Peptide chain release factor 1-like, mitochondrial (Mtrf1l), Mus musculus [Q8BJU9]

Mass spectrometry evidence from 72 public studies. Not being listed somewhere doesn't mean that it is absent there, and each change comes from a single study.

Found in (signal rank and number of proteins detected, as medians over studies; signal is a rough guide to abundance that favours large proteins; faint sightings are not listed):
- quadriceps muscle — rank 340 of 3100 (1 study)
- primary neurons — rank 3000 of 9200 (1 study)
- Th17 cells — rank 2700 of 6000 (1 study)
- hepatoma cells — rank 3400 of 8600 (1 study)
- MIN6 cells — rank 3600 of 8300 (1 study)
- cardiomyocytes — rank 3000 of 5800 (2 studies, 2400 to 3600)
- heart — rank 2800 of 4900 (6 studies, 2400 to 4100)
- right ventricle — rank 2900 of 5000 (2 studies, 2800 to 3000)
- intestinal crypts — rank 2600 of 4100 (1 study)
- left ventricle — rank 2900 of 4900 (3 studies, 2300 to 3200)
- kidney — rank 3700 of 7000 (6 studies, 2700 to 4600)
- BV-2 cells — rank 4100 of 8100 (1 study)
- embryonic fibroblasts — rank 4000 of 7500 (6 studies, 3200 to 6000)
- heart left ventricle — rank 3100 of 4700 (2 studies, 2800 to 3400)
- Neuro-2a cells — rank 3900 of 7200 (2 studies, 3600 to 4200)
- mast cells — rank 3700 of 6600 (1 study)
- diaphragm — rank 3900 of 6100 (1 study)
- γδT17 cells — rank 3900 of 6100 (1 study)
- left atrium — rank 3700 of 5500 (1 study)
- Hepa 1-6 cells — rank 4500 of 7800 (1 study)
- testis — rank 4500 of 7800 (2 studies, 3600 to 5400)
- adipose tissue — rank 4200 of 6500 (1 study)
- intestinal epithelial cells — rank 4600 of 7300 (1 study)
- brown adipose tissue — rank 4500 of 7000 (2 studies, 4000 to 5100)
- B16-F10 cells — rank 4700 of 7400 (1 study)
- liver — rank 4800 of 7400 (7 studies, 3700 to 5300)
- IMG microglial cells — rank 4900 of 7700 (2 studies, 4100 to 5700)
- ovary — rank 5000 of 7900 (1 study)
- lung — rank 5600 of 9700 (1 study)
- fibroblasts — rank 5100 of 7900 (1 study)
- hippocampus — rank 4600 of 6600 (1 study)
- podocytes — rank 5000 of 7400 (1 study)
- Th2 cells — rank 4900 of 7100 (1 study)
- hippocampal neurons — rank 5400 of 8000 (1 study)
- brain — rank 6100 of 9400 (3 studies, 5700 to 6500)
- colon — rank 6400 of 9400 (2 studies, 5800 to 7000)

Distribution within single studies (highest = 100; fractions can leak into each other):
- BV-2 cells 100, microglia 4
- kidney 100, liver 85, brain 56

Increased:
- anti-CD40 + IL-4 (40 h) vs naive [B cells purified from lymph nodes of adult C57BL/6 mice]: 2.1× (n=3)
- anti-IgM + IL-4 (40 h) vs naive [B cells purified from lymph nodes of adult C57BL/6 mice]: 1.9× (n=3)
- CD3/CD28 activation for 48 h vs non-stimulated, empty vector [primary CD4+ T cells from mice transduced with an empty vector]: 1.6× (n=4)
- 4 weeks vs 1 week of age [kidney of C57BL/6J mice]: 1.5× (n=10)
- liver-specific Lonp1 knockout vs wild type [liver of mice]: 1.8× (n=3)
- 24 h 2D culture of primary hepatocytes vs whole liver [primary hepatocytes isolated from liver of adult male C57BL/6NTac mice and 2D-cultured vs liver of adult male C57BL/6NTac mice]: quantified only in Cultured 24 h (n=8)
- cold (5 °C) vs thermoneutral (30 °C), 3 weeks [subcutaneous white adipose tissue of male C57BL/6J mice]: 2.3× (n=5)

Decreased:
- rapamycin vs no rapamycin, both with anti-IgM + anti-CD40 + IL-4 [primary B cells from mouse lymph nodes, activated in culture]: 3.1× (n=3)
- T-cadherin siRNA vs control siRNA [C2C12 mouse myotubes]: 1.8× (n=4)
- Rbm20 R636Q knock-in vs wild type [NP-40 soluble fraction of left ventricles of 14-17 week old mice]: 1.4× (n=6)
- wild-type Citrobacter rodentium infection vs uninfected [intestinal epithelial cells isolated from the colon of mice]: 1.3× (n=2)
- hepatocyte Tsc1 knockout with RagA GTP vs wild type [livers of adult female mice after 24 h fasting]: 1.5× (n=4)
- IL-4 and IL-33 vs untreated [cultured primary mouse mast cells]: 2.7× (n=4)
- IgE, IL-4 and IL-33 vs untreated [cultured primary mouse mast cells]: 3.4× (n=4)
- early pachytene vs zygotene spermatocytes [sorted male germ cells from mouse testis]: 1.6× (n=3)

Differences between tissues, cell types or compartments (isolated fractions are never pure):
- kidney vs brain [Mus musculus]: 1.8× higher (n=2)
- kidney vs liver, ZT4 [Mus musculus nuclear extract]: 1.6× higher (n=3)
- kidney vs liver, ZT7 [Mus musculus nuclear extract]: 1.9× higher (n=3)
- liver vs brain [Mus musculus]: 1.5× higher (n=2)
- right atrium vs right ventricle [heart tissue of mice]: 2.5× lower (n=3)